Title: ETHE1 (ETHE1 persulfide dioxygenase), Canis lupus

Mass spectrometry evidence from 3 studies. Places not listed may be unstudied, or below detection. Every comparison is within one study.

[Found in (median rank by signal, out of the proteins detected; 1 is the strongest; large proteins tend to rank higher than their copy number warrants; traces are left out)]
• endothelial colony-forming cells; rank 570 of 7200 (1 study)
• mammary tumor; rank 630 of 2000 (1 study)

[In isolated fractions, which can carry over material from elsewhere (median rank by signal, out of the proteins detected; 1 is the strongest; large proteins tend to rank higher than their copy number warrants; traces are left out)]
• proximal colon, mucus; rank 46 of 3200 (1 study)
• distal colon, mucus; rank 55 of 3600 (1 study)
• cecum, mucus; rank 55 of 2700 (1 study)
• ileum, mucus; rank 170 of 3100 (1 study)
• jejunum, mucus; rank 490 of 3500 (1 study)
• duodenum, mucus; rank 580 of 3300 (1 study)

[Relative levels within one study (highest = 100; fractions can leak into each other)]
• proximal colon mucus 100, distal colon mucus 91, cecum mucus 90, stomach mucus 31, down to duodenum mucus 6

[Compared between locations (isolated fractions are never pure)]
• proximal colon vs jejunum, in gastrointestinal mucus from dogs: 15x higher (n=2)